**C17orf58, UPF0450 protein C17orf58 in Homo sapiens [Q2M2W7]**

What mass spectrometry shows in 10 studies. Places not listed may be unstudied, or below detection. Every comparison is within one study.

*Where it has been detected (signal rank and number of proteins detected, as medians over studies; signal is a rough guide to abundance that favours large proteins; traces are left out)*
  occipital artery; no. 410 of 4200 (1 study)
  temporal artery; no. 440 of 4200 (1 study)
  lens capsule; no. 190 of 680 (2 studies, 130 to 260)
  inner limiting membrane; no. 190 of 670 (1 study)
  articular chondrocytes; no. 2900 of 7200 (1 study)
  anterior lens capsule; no. 3300 of 5500 (1 study)
  thoracic aorta; no. 4000 of 6800 (1 study)
  myocardium; no. 4100 of 6000 (1 study)

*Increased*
  ATTR amyloidosis vs AL amyloidosis — formalin-fixed paraffin-embedded endomyocardial biopsies from human heart — 1.9-fold (n=28)

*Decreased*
  triple-negative breast tumor vs matched adjacent non-tumor tissue — surgically resected breast tissue from patients with triple-negative breast cancer — 3.8-fold (n=9)